**Homo sapiens NEK5 Serine/threonine-protein kinase Nek5 [Q6P3R8]**

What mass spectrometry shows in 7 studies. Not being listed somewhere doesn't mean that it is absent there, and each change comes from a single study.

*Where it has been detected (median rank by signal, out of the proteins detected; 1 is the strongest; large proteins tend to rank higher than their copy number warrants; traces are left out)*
- hCMEC/D3 cells  rank 1300 of 3200 (1 study)
- OPM-2 cells  rank 3500 of 8100 (1 study)
- SK-MEL-147 cells  rank 4000 of 8000 (1 study)
- THP-1 macrophages  rank 3400 of 5600 (1 study)
- LP-1 cells  rank 4800 of 8100 (1 study)
- MCF7 cells  rank 4400 of 6400 (1 study)

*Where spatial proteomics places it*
- cytosol (UniProt gives cell projection and cilium)  NCI-H2009 cells

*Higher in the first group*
- PMA-differentiated human THP-1 macrophages | M1-like polarization (IFN-gamma + LPS) vs M0 macrophages | 1.5-fold (n=3)

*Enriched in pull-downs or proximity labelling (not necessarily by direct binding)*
- anti-FLAG pull-downs from human Flp-In T-REx HEK293 cells inducibly expressing V5-FLAG-tagged GCase or empty vector | wild-type GCase pull-down vs empty vector control | quantified only in WT GCase (n=2)
- anti-FLAG pull-downs from human Flp-In T-REx HEK293 cells inducibly expressing V5-FLAG-tagged GCase or empty vector | E326K GCase pull-down vs empty vector control | quantified only in E326K GCase (n=2)
- anti-FLAG pull-downs from human Flp-In T-REx HEK293 cells inducibly expressing V5-FLAG-tagged GCase or empty vector | L444P GCase pull-down vs empty vector control | quantified only in L444P GCase (n=2)
- streptavidin pull-downs of biotinylated proteins from human MCF-10A breast epithelial cells stably expressing BioID fusions | NEK5-BioID pull-down vs empty-vector BioID | quantified only in NEK5-BioID (n=3)